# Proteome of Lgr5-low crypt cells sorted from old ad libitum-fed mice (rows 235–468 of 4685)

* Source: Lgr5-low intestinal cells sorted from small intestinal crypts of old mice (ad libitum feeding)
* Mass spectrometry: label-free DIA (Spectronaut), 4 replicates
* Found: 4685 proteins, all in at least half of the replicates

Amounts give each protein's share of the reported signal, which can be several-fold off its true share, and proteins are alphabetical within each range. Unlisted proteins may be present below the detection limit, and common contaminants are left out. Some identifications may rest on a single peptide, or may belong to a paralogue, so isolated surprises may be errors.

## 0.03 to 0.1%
gene	accession	protein_name
Acaa2	Q8BWT1	3-ketoacyl-CoA thiolase, mitochondrial
Acadvl	P50544	Very long-chain specific acyl-CoA dehydrogenase, mitochondrial
Acat1	Q8QZT1	Acetyl-CoA acetyltransferase, mitochondrial
Actn4	P57780	Alpha-actinin-4
Actr3	Q99JY9	Actin-related protein 3
Akr1c13	Q8VC28	Aldo-keto reductase family 1 member C13
Aldh18a1	Q9Z110	Delta-1-pyrroline-5-carboxylate synthase
Aldh9a1	Q9JLJ2	4-trimethylaminobutyraldehyde dehydrogenase
Anp32a	O35381	Acidic leucine-rich nuclear phosphoprotein 32 family member A
Anp32b	Q9EST5	Acidic leucine-rich nuclear phosphoprotein 32 family member B
Anxa11	P97384	Annexin A11
Anxa13	Q99JG3	Annexin A13
Anxa2	P07356	Annexin A2
Ap2m1	P84091	AP-2 complex subunit mu
Arf4	P61750	ADP-ribosylation factor 4
Arhgdia	Q99PT1	Rho GDP-dissociation inhibitor 1
Arpc2	Q9CVB6	Actin-related protein 2/3 complex subunit 2
Arpc3	Q9JM76	Actin-related protein 2/3 complex subunit 3
Arpc4	P59999	Actin-related protein 2/3 complex subunit 4
Atic	Q9CWJ9	Bifunctional purine biosynthesis protein ATIC
Atp5pb	Q9CQQ7	ATP synthase peripheral stalk subunit b, mitochondrial
Atp5pf	P97450	ATP synthase peripheral stalk subunit F6, mitochondrial
Bdh1	Q80XN0	D-beta-hydroxybutyrate dehydrogenase, mitochondrial
Bsg	P18572	Basigin
Canx	P35564	Calnexin
Capza1	P47753	F-actin-capping protein subunit alpha-1
Cbr1	P48758	Carbonyl reductase [NADPH] 1
Cct2	P80314	T-complex protein 1 subunit beta
Cct3	P80318	T-complex protein 1 subunit gamma
Cct4	P80315	T-complex protein 1 subunit delta
Cct5	P80316	T-complex protein 1 subunit epsilon
Cct6a	P80317	T-complex protein 1 subunit zeta
Cct8	P42932	T-complex protein 1 subunit theta
Cdh17	Q9R100	Cadherin-17
Cenpv	Q9CXS4	Centromere protein V
Ces2e	Q8BK48	Pyrethroid hydrolase Ces2e
Ckb	Q04447	Creatine kinase B-type
Clca1	Q9D7Z6	Calcium-activated chloride channel regulator 1
Cmpk1	Q9DBP5	UMP-CMP kinase
Copa	Q8CIE6	Coatomer subunit alpha
Cox6b1	P56391	Cytochrome c oxidase subunit 6B1
Cox7a2	P48771	Cytochrome c oxidase subunit 7A2, mitochondrial
Crip1	P63254	Cysteine-rich protein 1
Ctnnb1	Q02248	Catenin beta-1
Ctnnd1	P30999	Catenin delta-1
Cyb5a	P56395	Cytochrome b5
Cyb5b	Q9CQX2	Cytochrome b5 type B
Cyb5r3	Q9DCN2	NADH-cytochrome b5 reductase 3
Cycs	P62897	Cytochrome c, somatic
Cyfip1	Q7TMB8	Cytoplasmic FMR1-interacting protein 1
Dad1	P61804	Dolichyl-diphosphooligosaccharide--protein glycosyltransferase subunit DAD1
Dbi	P31786	Acyl-CoA-binding protein
Ddx3x	Q62167	ATP-dependent RNA helicase DDX3X
Ddx5	Q61656	Probable ATP-dependent RNA helicase DDX5
Decr1	Q9CQ62	2,4-dienoyl-CoA reductase [(3E)-enoyl-CoA-producing], mitochondrial
Defa22/Defa21	Q8C1N8	Alpha-defensin 22
Dhrs4	Q99LB2	Dehydrogenase/reductase SDR family member 4
Dhx15	O35286	ATP-dependent RNA helicase DHX15
Dhx9	O70133	ATP-dependent RNA helicase A
Dld	O08749	Dihydrolipoyl dehydrogenase, mitochondrial
Eef1b	O70251	Elongation factor 1-beta
Eef1d	P57776	Elongation factor 1-delta
Eif2s1	Q6ZWX6	Eukaryotic translation initiation factor 2 subunit 1
Eif4h	Q9WUK2	Eukaryotic translation initiation factor 4H
Eif5a	P63242	Eukaryotic translation initiation factor 5A-1
Elavl1	P70372	ELAV-like protein 1
Erh	P84089	Enhancer of rudimentary homolog
Esd	Q9R0P3	S-formylglutathione hydrolase
Etfa	Q99LC5	Electron transfer flavoprotein subunit alpha, mitochondrial
Evpl	Q9D952	Envoplakin
Ewsr1	Q61545	RNA-binding protein EWS
Ezr	P26040	Ezrin
Fabp1	P12710	Fatty acid-binding protein, liver
Fabp2	P55050	Fatty acid-binding protein, intestinal
Fau	P62862	Ubiquitin-like FUBI-ribosomal protein eS30 fusion protein
Fbp2	P70695	Fructose-1,6-bisphosphatase isozyme 2
Fh	P97807	Fumarate hydratase, mitochondrial
Fkbp4	P30416	Peptidyl-prolyl cis-trans isomerase FKBP4
G3bp1	P97855	Ras GTPase-activating protein-binding protein 1
Ganab	Q8BHN3	Neutral alpha-glucosidase AB
Glud1	P26443	Glutamate dehydrogenase 1, mitochondrial
Gnai2	P08752	Guanine nucleotide-binding protein G(i) subunit alpha-2
Gnb2	P62880	Guanine nucleotide-binding protein G(I)/G(S)/G(T) subunit beta-2
Got2	P05202	Aspartate aminotransferase, mitochondrial
Gpd1	P13707	Glycerol-3-phosphate dehydrogenase [NAD(+)], cytoplasmic
Gpt	Q8QZR5	Alanine aminotransferase 1
Gsta1	P13745	Glutathione S-transferase A1
Gstm2	P15626	Glutathione S-transferase Mu 2
H3c2	P84228	Histone H3.2
Hadha	Q8BMS1	Trifunctional enzyme subunit alpha, mitochondrial
Hdgf	P51859	Hepatoma-derived growth factor
Hint1	P70349	Adenosine 5'-monophosphoramidase HINT1
Hmgb1	P63158	High mobility group protein B1
Hnrnpf	Q9Z2X1	Heterogeneous nuclear ribonucleoprotein F
Hnrnpl	Q8R081	Heterogeneous nuclear ribonucleoprotein L
Hspa1b/Hspa1a	P17879	Heat shock 70 kDa protein 1B
Hspa4	Q61316	Heat shock 70 kDa protein 4
Idh1	O88844	Isocitrate dehydrogenase [NADP] cytoplasmic
Idh2	P54071	Isocitrate dehydrogenase [NADP], mitochondrial
Khsrp	Q3U0V1	Far upstream element-binding protein 2
Lasp1	Q61792	LIM and SH3 domain protein 1
Lman1	Q9D0F3	Protein ERGIC-53
Lmnb1	P14733	Lamin-B1
Lrpprc	Q6PB66	Leucine-rich PPR motif-containing protein, mitochondrial
Macroh2a1	Q9QZQ8	Core histone macro-H2A.1
Maoa	Q64133	Amine oxidase [flavin-containing] A
Mapk3	Q63844	Mitogen-activated protein kinase 3
Mon2	Q80TL7	Protein MON2 homolog
Msh2	P43247	DNA mismatch repair protein Msh2
Mtch2	Q791V5	Mitochondrial carrier homolog 2
Mthfd1	Q922D8	C-1-tetrahydrofolate synthase, cytoplasmic
Mttp	O08601	Microsomal triglyceride transfer protein large subunit
Myh9	Q8VDD5	Myosin-9
Myl12b	Q3THE2	Myosin regulatory light chain 12B
Myo1a	O88329	Unconventional myosin-Ia
Naca	P70670	Nascent polypeptide-associated complex subunit alpha, muscle-specific form
Ndufa13	Q9ERS2	NADH dehydrogenase [ubiquinone] 1 alpha subcomplex subunit 13
Ndufs1	Q91VD9	NADH-ubiquinone oxidoreductase 75 kDa subunit, mitochondrial
Nek10	Q3UGM2	Serine/threonine-protein kinase Nek10
Nme1	P15532	Nucleoside diphosphate kinase A
Nono	Q99K48	Non-POU domain-containing octamer-binding protein
Nup85	Q8R480	Nuclear pore complex protein Nup85
Nup93	Q8BJ71	Nuclear pore complex protein Nup93
Ogdh	Q60597	2-oxoglutarate dehydrogenase complex component E1
Ostc	Q78XF5	Oligosaccharyltransferase complex subunit OSTC
P01878	P01878	Ig alpha chain C region
Paat	Q9D2Q3	ATPase PAAT
Park7	Q99LX0	Parkinson disease protein 7 homolog
Parp14	Q2EMV9	Protein mono-ADP-ribosyltransferase PARP14
Pcbp2	Q61990	Poly(rC)-binding protein 2
Pcna	P17918	Proliferating cell nuclear antigen
Pdia4	P08003	Protein disulfide-isomerase A4
Pdlim1	O70400	PDZ and LIM domain protein 1
Pebp1	P70296	Phosphatidylethanolamine-binding protein 1
Pgam1	Q9DBJ1	Phosphoglycerate mutase 1
Pgd	Q9DCD0	6-phosphogluconate dehydrogenase, decarboxylating
Pgrmc1	O55022	Membrane-associated progesterone receptor component 1
Pklr	P53657	Pyruvate kinase PKLR
Plcb3	P51432	1-phosphatidylinositol 4,5-bisphosphate phosphodiesterase beta-3
Plec	Q9QXS1	Plectin
Plp2	Q9R1Q7	Proteolipid protein 2
Pls1	Q3V0K9	Plastin-1
Pmm2	Q9Z2M7	Phosphomannomutase 2
Pmpcb	Q9CXT8	Mitochondrial-processing peptidase subunit beta
Pnp	P23492	Purine nucleoside phosphorylase
Pold1	P52431	DNA polymerase delta catalytic subunit
Prdx3	P20108	Thioredoxin-dependent peroxide reductase, mitochondrial
Prkcsh	O08795	Glucosidase 2 subunit beta
Psma1	Q9R1P4	Proteasome subunit alpha type-1
Psma3	O70435	Proteasome subunit alpha type-3
Psma4	Q9R1P0	Proteasome subunit alpha type-4
Psma5	Q9Z2U1	Proteasome subunit alpha type-5
Ptbp1	P17225	Polypyrimidine tract-binding protein 1
Ptges3	Q9R0Q7	Prostaglandin E synthase 3
Ptgr1	Q91YR9	Prostaglandin reductase 1
Ptma	P26350	Prothymosin alpha
Ptms	Q9D0J8	Parathymosin
Rab11b	P46638	Ras-related protein Rab-11B
Rab1a	P62821	Ras-related protein Rab-1A
Ranbp1	P34022	Ran-specific GTPase-activating protein
Rbbp7	Q60973	Histone-binding protein RBBP7
Rbm3	O89086	RNA-binding protein 3
Rbp2	Q08652	Retinol-binding protein 2
Rcc2	Q8BK67	Protein RCC2
Reg4	Q9D8G5	Regenerating islet-derived protein 4
Rpl10	Q6ZWV3	Large ribosomal subunit protein uL16
Rpl18a	P62717	Large ribosomal subunit protein eL20
Rpl19	P84099	Large ribosomal subunit protein eL19
Rpl21	O09167	Large ribosomal subunit protein eL21
Rpl34	Q9D1R9	Large ribosomal subunit protein eL34
Rpl5	P47962	Large ribosomal subunit protein uL18
Rplp1	P47955	Large ribosomal subunit protein P1
Rpn1	Q91YQ5	Dolichyl-diphosphooligosaccharide--protein glycosyltransferase subunit 1
Rps12	P63323	Small ribosomal subunit protein eS12
Rps17	P63276	Small ribosomal subunit protein eS17
Rps20	P60867	Small ribosomal subunit protein uS10
Rps21	Q9CQR2	Small ribosomal subunit protein eS21
Rps23	P62267	Small ribosomal subunit protein uS12
Rps24	P62849	Small ribosomal subunit protein eS24
Rps27	Q6ZWU9	Small ribosomal subunit protein eS27
Rps27l	Q6ZWY3	Small ribosomal subunit protein eS27-like
Rps28	P62858	Small ribosomal subunit protein eS28
Sdhb	Q9CQA3	Succinate dehydrogenase [ubiquinone] iron-sulfur subunit, mitochondrial
Sec61a1	P61620	Protein transport protein Sec61 subunit alpha isoform 1
Sec61b	Q9CQS8	Protein transport protein Sec61 subunit beta
Set	Q9EQU5	Protein SET
Sfn	O70456	14-3-3 protein sigma
Slc12a2	P55012	Solute carrier family 12 member 2
Slc3a2	P10852	Amino acid transporter heavy chain SLC3A2
Snd1	Q78PY7	Staphylococcal nuclease domain-containing protein 1
Snrpd3	P62320	Small nuclear ribonucleoprotein Sm D3
Sri	Q6P069	Sorcin
Srsf4	Q8VE97	Serine/arginine-rich splicing factor 4
Ssr1	Q9CY50	Translocon-associated protein subunit alpha
Stip1	Q60864	Stress-induced-phosphoprotein 1
Stmn1	P54227	Stathmin
Stmn2	P55821	Stathmin-2
Suclg2	Q9Z2I8	Succinate--CoA ligase [GDP-forming] subunit beta, mitochondrial
Sumo2	P61957	Small ubiquitin-related modifier 2
Syncrip	Q7TMK9	Heterogeneous nuclear ribonucleoprotein Q
Tab1	Q8CF89	TGF-beta-activated kinase 1 and MAP3K7-binding protein 1
Tagln2	Q9WVA4	Transgelin-2
Tardbp	Q921F2	TAR DNA-binding protein 43
Tcp1	P11983	T-complex protein 1 subunit alpha
Ticrr	Q8BQ33	Treslin
Tkfc	Q8VC30	Triokinase/FMN cyclase
Tmpo	Q61033	Lamina-associated polypeptide 2, isoforms alpha/zeta
Tmsb10	Q6ZWY8	Thymosin beta-10
Tpd52	Q62393	Tumor protein D52
Tpm3	P21107	Tropomyosin alpha-3 chain
Trap1	Q9CQN1	Heat shock protein 75 kDa, mitochondrial
Trim28	Q62318	Transcription intermediary factor 1-beta
Tuba4a	P68368	Tubulin alpha-4A chain
Tubb2a	Q7TMM9	Tubulin beta-2A chain
Tubb6	Q922F4	Tubulin beta-6 chain
Tufm	Q8BFR5	Elongation factor Tu, mitochondrial
Txndc5	Q91W90	Thioredoxin domain-containing protein 5
U2af1	Q9D883	Splicing factor U2AF 35 kDa subunit
U2af2	P26369	Splicing factor U2AF 65 kDa subunit
Uba1	Q02053	Ubiquitin-like modifier-activating enzyme 1
Ube2n	P61089	Ubiquitin-conjugating enzyme E2 N
Ugt1a7	Q6ZQM8	UDP-glucuronosyltransferase 1A7
Uqcrb	Q9D855	Cytochrome b-c1 complex subunit 7
Uqcrc1	Q9CZ13	Cytochrome b-c1 complex subunit 1, mitochondrial
Uqcrfs1	Q9CR68	Cytochrome b-c1 complex subunit Rieske, mitochondrial
Vars1	Q9Z1Q9	Valine--tRNA ligase
Vcp	Q01853	Transitional endoplasmic reticulum ATPase
Vdac1	Q60932	Non-selective voltage-gated ion channel VDAC1
Vwa8	Q8CC88	von Willebrand factor A domain-containing protein 8
Wars1	P32921	Tryptophan--tRNA ligase, cytoplasmic
Wdr1	O88342	WD repeat-containing protein 1
Ybx1	P62960	Y-box-binding protein 1
Ywhag	P61982	14-3-3 protein gamma
Ywhaq	P68254	14-3-3 protein theta